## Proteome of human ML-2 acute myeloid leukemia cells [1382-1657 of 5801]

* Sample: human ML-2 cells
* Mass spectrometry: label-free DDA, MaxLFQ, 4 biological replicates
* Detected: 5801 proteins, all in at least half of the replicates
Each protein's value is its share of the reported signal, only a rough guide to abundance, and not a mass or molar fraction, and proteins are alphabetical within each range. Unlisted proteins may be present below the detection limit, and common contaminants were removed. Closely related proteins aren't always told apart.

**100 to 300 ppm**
* ABRACL – Costars family protein ABRACL
* ACP1 – Low molecular weight phosphotyrosine protein phosphatase
* ACSL3 – Fatty acid CoA ligase Acsl3
* ACSL4 – Long-chain-fatty-acid--CoA ligase 4
* ACTR1B – Beta-centractin
* ADGRE5 – Adhesion G protein-coupled receptor E5
* AHCTF1 – Protein ELYS
* ALDH1B1 – Aldehyde dehydrogenase X, mitochondrial
* ALDH3A2 – Aldehyde dehydrogenase family 3 member A2
* ALDOC – Fructose-bisphosphate aldolase C
* AP1G1 – AP-1 complex subunit gamma-1
* AP2A2 – AP-2 complex subunit alpha-2
* ARGLU1 – Arginine and glutamate-rich protein 1
* ARHGEF18 – Rho guanine nucleotide exchange factor 18
* ATG7 – Ubiquitin-like modifier-activating enzyme ATG7
* ATP5ME – ATP synthase F(0) complex subunit e, mitochondrial
* ATP6V1C1 – V-type proton ATPase subunit C 1
* ATP6V1E1 – V-type proton ATPase subunit E 1
* BOP1 – Ribosome biogenesis protein BOP1
* BRD4 – Bromodomain-containing protein 4
* CARHSP1 – Calcium-regulated heat-stable protein 1
* CBFB – Core-binding factor subunit beta
* CD44 – CD44 antigen
* CDK11B/CDK11A – Cyclin-dependent kinase 11B
* CIAO1 – Probable cytosolic iron-sulfur protein assembly protein CIAO1
* CIAPIN1 – Anamorsin
* CISD2 – CDGSH iron-sulfur domain-containing protein 2
* CLIP1 – CAP-Gly domain-containing linker protein 1
* CLPX – ATP-dependent clpX-like chaperone, mitochondrial
* CLTB – Clathrin light chain B
* COASY – Bifunctional coenzyme A synthase
* COPS3 – COP9 signalosome complex subunit 3
* COX6B1 – Cytochrome c oxidase subunit 6B1
* COX6C – Cytochrome c oxidase subunit 6C
* CPOX – Oxygen-dependent coproporphyrinogen-III oxidase, mitochondrial
* CPSF3 – Cleavage and polyadenylation specificity factor subunit 3
* CPSF7 – Cleavage and polyadenylation specificity factor subunit 7
* CSNK2A2 – Casein kinase II subunit alpha'
* CTNND1 – Catenin delta-1
* CUL1 – Cullin-1
* CYCS – Cytochrome c
* CZIB – CXXC motif containing zinc binding protein
* DCXR – L-xylulose reductase
* DDX47 – Probable ATP-dependent RNA helicase DDX47
* DHX16 – Pre-mRNA-splicing factor ATP-dependent RNA helicase DHX16
* DNAAF5 – Dynein axonemal assembly factor 5
* DNPEP – Aspartyl aminopeptidase
* DPY30 – Protein dpy-30 homolog
* EEFSEC – Selenocysteine-specific elongation factor
* EIF2B1 – Translation initiation factor eIF2B subunit alpha
* ELP1 – Elongator complex protein 1
* ETHE1 – Persulfide dioxygenase ETHE1, mitochondrial
* FAM98B – Protein FAM98B
* FKBP8 – Peptidyl-prolyl cis-trans isomerase FKBP8
* FLOT1 – Flotillin-1
* GCLM – Glutamate--cysteine ligase regulatory subunit
* GFPT1 – Glutamine--fructose-6-phosphate aminotransferase [isomerizing] 1
* GLG1 – Golgi apparatus protein 1
* GMEB2 – Glucocorticoid modulatory element-binding protein 2
* GNB4 – Guanine nucleotide-binding protein subunit beta-4
* GNS – N-acetylglucosamine-6-sulfatase
* GORASP2 – Golgi reassembly-stacking protein 2
* GOT1 – Aspartate aminotransferase, cytoplasmic
* GRWD1 – Glutamate-rich WD repeat-containing protein 1
* GSDMD – Gasdermin-D
* GUSB – Beta-glucuronidase
* HBS1L – HBS1-like protein
* HDGFL2 – Hepatoma-derived growth factor-related protein 2
* HM13 – Signal peptide peptidase
* HNRNPH2 – Heterogeneous nuclear ribonucleoprotein H2
* IK – Protein Red
* IKBIP – Inhibitor of nuclear factor kappa-B kinase-interacting protein
* ITGA5 – Integrin alpha-5
* KDM3B – Lysine-specific demethylase 3B
* KIF2C – Kinesin-like protein KIF2C
* LACTB – Serine beta-lactamase-like protein LACTB, mitochondrial
* LAT2 – Linker for activation of T-cells family member 2
* LGALS3 – Galectin-3
* LRRC8C – Volume-regulated anion channel subunit LRRC8C
* LSM8 – U6 snRNA-associated Sm-like protein LSm8
* LTN1 – E3 ubiquitin-protein ligase listerin
* LUC7L3 – Luc7-like protein 3
* LYPLA1 – Acyl-protein thioesterase 1
* MAD1L1 – Mitotic spindle assembly checkpoint protein MAD1
* MAD2L1 – Mitotic spindle assembly checkpoint protein MAD2A
* MAP2K2 – Dual specificity mitogen-activated protein kinase kinase 2
* MAPK14 – Mitogen-activated protein kinase 14
* MCCC2 – Methylcrotonoyl-CoA carboxylase beta chain, mitochondrial
* METAP2 – Methionine aminopeptidase 2
* MRPL37 – Large ribosomal subunit protein mL37
* MRPL46 – Large ribosomal subunit protein mL46
* MTHFD2 – Bifunctional methylenetetrahydrofolate dehydrogenase/cyclohydrolase, mitochondrial
* MTX1 – Metaxin-1
* NAA10 – N-alpha-acetyltransferase 10
* NCLN – BOS complex subunit NCLN
* NDUFB10 – NADH dehydrogenase [ubiquinone] 1 beta subcomplex subunit 10
* NELFB – Negative elongation factor B
* NIFK – MKI67 FHA domain-interacting nucleolar phosphoprotein
* NME1 – Nucleoside diphosphate kinase A
* NOP14 – Nucleolar protein 14
* OAS3 – 2'-5'-oligoadenylate synthase 3
* OSBP – Oxysterol-binding protein 1
* OXSR1 – Serine/threonine-protein kinase OSR1
* P3H1 – Prolyl 3-hydroxylase 1
* PBRM1 – Protein polybromo-1
* PCM1 – Pericentriolar material 1 protein
* PDCD6 – Programmed cell death protein 6
* PDE12 – 2',5'-phosphodiesterase 12
* PFDN1 – Prefoldin subunit 1
* PFDN5 – Prefoldin subunit 5
* PFDN6 – Prefoldin subunit 6
* PIK3AP1 – Phosphoinositide 3-kinase adapter protein 1
* PIK3CD – Phosphatidylinositol 4,5-bisphosphate 3-kinase catalytic subunit delta isoform
* PITPNB – Phosphatidylinositol transfer protein beta isoform
* PLCG2 – 1-phosphatidylinositol 4,5-bisphosphate phosphodiesterase gamma-2
* PLPBP – Pyridoxal phosphate homeostasis protein
* PLRG1 – Pleiotropic regulator 1
* PLXNB2 – Plexin-B2
* PML – Protein PML
* POR – NADPH--cytochrome P450 reductase
* PRKCB – Protein kinase C beta type
* PRPF3 – U4/U6 small nuclear ribonucleoprotein Prp3
* PRPF31 – U4/U6 small nuclear ribonucleoprotein Prp31
* PSMA4 – Proteasome subunit alpha type-4
* PSMB2 – Proteasome subunit beta type-2
* PXK – PX domain-containing protein kinase-like protein
* RAB3GAP2 – Rab3 GTPase-activating protein non-catalytic subunit
* RAB6A – Ras-related protein Rab-6A
* RBM10 – RNA-binding protein 10
* RBM28 – RNA-binding protein 28
* RFC1 – Replication factor C subunit 1
* RFC4 – Replication factor C subunit 4
* RNASEH2C – Ribonuclease H2 subunit C
* ROCK1 – Rho-associated protein kinase 1
* ROCK2 – Rho-associated protein kinase 2
* RPA2 – Replication protein A 32 kDa subunit
* RPL38 – Large ribosomal subunit protein eL38
* RRM2 – Ribonucleoside-diphosphate reductase subunit M2
* RRP1B – Ribosomal RNA processing protein 1 homolog B
* SGTA – Small glutamine-rich tetratricopeptide repeat-containing protein alpha
* SH3BP1 – SH3 domain-binding protein 1
* SLC16A3 – Monocarboxylate transporter 4
* SLC1A5 – Neutral amino acid transporter B(0)
* SLC25A11 – Mitochondrial 2-oxoglutarate/malate carrier protein
* SLC27A2 – Long-chain fatty acid transport protein 2
* SMARCC1 – SWI/SNF complex subunit SMARCC1
* SNTB1 – Beta-1-syntrophin
* SNX2 – Sorting nexin-2
* SPAG9 – C-Jun-amino-terminal kinase-interacting protein 4
* SPCS2 – Signal peptidase complex subunit 2
* SRPRA – Signal recognition particle receptor subunit alpha
* SRSF11 – Serine/arginine-rich splicing factor 11
* TAOK3 – Serine/threonine-protein kinase TAO3
* TBL2 – Transducin beta-like protein 2
* TCIRG1 – V-type proton ATPase 116 kDa subunit a 3
* TIPRL – TIP41-like protein
* TK1 – Thymidine kinase
* TM9SF2 – Transmembrane 9 superfamily member 2
* TM9SF3 – Transmembrane 9 superfamily member 3
* TMEM205 – Transmembrane protein 205
* TNFAIP8 – Tumor necrosis factor alpha-induced protein 8
* TOMM20 – Mitochondrial import receptor subunit TOM20 homolog
* TPX2 – Targeting protein for Xklp2
* TRMT10C – tRNA methyltransferase 10 homolog C
* TSNAX – Translin-associated protein X
* UBA7 – Ubiquitin-like modifier-activating enzyme 7
* UCHL3 – Ubiquitin carboxyl-terminal hydrolase isozyme L3
* UQCRQ – Cytochrome b-c1 complex subunit 8
* URB1 – Nucleolar pre-ribosomal-associated protein 1
* VBP1 – Prefoldin subunit 3
* VCPIP1 – Deubiquitinating protein VCPIP1
* VPS25 – Vacuolar protein-sorting-associated protein 25
* VPS26A – Vacuolar protein sorting-associated protein 26A
* WAPL – Wings apart-like protein homolog
* WAS – Actin nucleation-promoting factor WAS
* WDHD1 – WD repeat and HMG-box DNA-binding protein 1
* WDR36 – WD repeat-containing protein 36
* WDR43 – WD repeat-containing protein 43
* WDR82 – WD repeat-containing protein 82
* XAB2 – Pre-mRNA-splicing factor SYF1
* YLPM1 – YLP motif-containing protein 1
* ZC3H15 – Zinc finger CCCH domain-containing protein 15
* ZNF638 – Zinc finger protein 638
* ZW10 – Centromere/kinetochore protein zw10 homolog

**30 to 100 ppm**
* ABHD10 – Palmitoyl-protein thioesterase ABHD10, mitochondrial
* ACADS – Short-chain specific acyl-CoA dehydrogenase, mitochondrial
* ADNP – Activity-dependent neuroprotector homeobox protein
* ALDH16A1 – Aldehyde dehydrogenase family 16 member A1
* AP2M1 – AP-2 complex subunit mu
* APMAP – Adipocyte plasma membrane-associated protein
* ATG3 – Ubiquitin-like-conjugating enzyme ATG3
* ATP2A3 – Sarcoplasmic/endoplasmic reticulum calcium ATPase 3
* ATP5PF – ATP synthase peripheral stalk subunit F6, mitochondrial
* BAX – Apoptosis regulator BAX
* BAZ1A – Bromodomain adjacent to zinc finger domain protein 1A
* BYSL – Bystin
* CAB39 – Calcium-binding protein 39
* CAST – Calpastatin
* CDK2 – Cyclin-dependent kinase 2
* CHID1 – Chitinase domain-containing protein 1
* CLPB – Mitochondrial disaggregase
* CPSF1 – Cleavage and polyadenylation specificity factor subunit 1
* CRYBG1 – Beta/gamma crystallin domain-containing protein 1
* CSNK2A1/CSNK2A3 – Casein kinase II subunit alpha
* CSTF2T – Cleavage stimulation factor subunit 2 tau variant
* CUL3 – Cullin-3
* DDX27 – Probable ATP-dependent RNA helicase DDX27
* DNASE2 – Deoxyribonuclease-2-alpha
* DOCK10 – Dedicator of cytokinesis protein 10
* EDC3 – Enhancer of mRNA-decapping protein 3
* EIF1AY – Eukaryotic translation initiation factor 1A, Y-chromosomal
* ELAC2 – Zinc phosphodiesterase ELAC protein 2
* ELOA – Elongin-A
* ENSA – Alpha-endosulfine
* FDXR – NADPH:adrenodoxin oxidoreductase, mitochondrial
* FN1 – Fibronectin
* FNBP1 – Formin-binding protein 1
* FUCA1 – Tissue alpha-L-fucosidase
* GAK – Cyclin-G-associated kinase
* GLS – Glutaminase kidney isoform, mitochondrial
* GOLGA3 – Golgin subfamily A member 3
* GPS1 – COP9 signalosome complex subunit 1
* GTF3C1 – General transcription factor 3C polypeptide 1
* HAT1 – Histone acetyltransferase type B catalytic subunit
* ILKAP – Integrin-linked kinase-associated serine/threonine phosphatase 2C
* KCNAB2 – Voltage-gated potassium channel subunit beta-2
* LIG3 – DNA ligase 3
* LRRC47 – Leucine-rich repeat-containing protein 47
* MPST – 3-mercaptopyruvate sulfurtransferase
* MRPS9 – Small ribosomal subunit protein uS9m
* NEMF – Ribosome quality control complex subunit NEMF
* NFS1 – Cysteine desulfurase
* NLN – Neurolysin, mitochondrial
* NOC2L – Nucleolar complex protein 2 homolog
* NOL6 – Nucleolar protein 6
* NSDHL – Sterol-4-alpha-carboxylate 3-dehydrogenase, decarboxylating
* NTPCR – Cancer-related nucleoside-triphosphatase
* NUCKS1 – Nuclear ubiquitous casein and cyclin-dependent kinase substrate 1
* NUDCD1 – NudC domain-containing protein 1
* PAFAH1B2 – Platelet-activating factor acetylhydrolase IB subunit alpha2
* PDXK – Pyridoxal kinase
* PFDN2 – Prefoldin subunit 2
* PM20D2 – Xaa-Arg dipeptidase
* POLD2 – DNA polymerase delta subunit 2
* PPP5C – Serine/threonine-protein phosphatase 5
* PRPS2 – Ribose-phosphate pyrophosphokinase 2
* PSMA2 – Proteasome subunit alpha type-2
* PSMB10 – Proteasome subunit beta type-10
* PWP2 – Periodic tryptophan protein 2 homolog
* REEP5 – Receptor expression-enhancing protein 5
* RPAP3 – RNA polymerase II-associated protein 3
* RPL7L1 – Ribosomal protein uL30-like
* RRP1 – Ribosomal RNA processing protein 1 homolog A
* SEPTIN9 – Septin-9
* SF3B6 – Splicing factor 3B subunit 6
* SLC1A4 – Neutral amino acid transporter A
* SLC25A13 – Electrogenic aspartate/glutamate antiporter SLC25A13, mitochondrial
* SNRPF – Small nuclear ribonucleoprotein F
* SNW1 – SNW domain-containing protein 1
* TBCD – Tubulin-specific chaperone D
* TMED3 – Transmembrane emp24 domain-containing protein 3
* TMED4 – Transmembrane emp24 domain-containing protein 4
* TMEM214 – Transmembrane protein 214
* TMX3 – Protein disulfide-isomerase TMX3
* TOMM5 – Mitochondrial import receptor subunit TOM5 homolog
* TTC1 – Tetratricopeptide repeat protein 1
* TTI1 – TELO2-interacting protein 1 homolog
* TXNDC17 – Thioredoxin domain-containing protein 17
* UROD – Uroporphyrinogen decarboxylase
* USP15 – Ubiquitin carboxyl-terminal hydrolase 15
* VPS52 – Vacuolar protein sorting-associated protein 52 homolog
* VWA8 – von Willebrand factor A domain-containing protein 8
* WASHC5 – WASH complex subunit 5
* WDFY1 – WD repeat and FYVE domain-containing protein 1
* XPO7 – Exportin-7
* ZRANB2 – Zinc finger Ran-binding domain-containing protein 2